Title: C2 – C3/C5 convertase in Canis lupus

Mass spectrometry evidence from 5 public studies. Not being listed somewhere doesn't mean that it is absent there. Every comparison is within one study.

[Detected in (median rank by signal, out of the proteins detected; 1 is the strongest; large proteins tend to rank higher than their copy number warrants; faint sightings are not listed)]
• cerebrospinal fluid  #64 of 1000 (1 study)
• blood plasma  #76 of 220 (1 study)
• mammary tumor  #690 of 2000 (1 study)

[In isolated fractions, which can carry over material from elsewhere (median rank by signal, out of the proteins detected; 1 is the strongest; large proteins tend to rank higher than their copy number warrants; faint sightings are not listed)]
• cerebrospinal fluid, SEC fraction 5  #51 of 1200 (1 study)
• cerebrospinal fluid, extracellular vesicles  #77 of 1300 (1 study)
• cerebrospinal fluid, SEC fraction 4  #79 of 1100 (1 study)
• cerebrospinal fluid, depleted of abundant proteins  #88 of 1100 (1 study)
• blood serum, depleted of abundant proteins  #90 of 370 (1 study)
• adipose-derived mesenchymal stem cells, culture medium  #150 of 770 (1 study)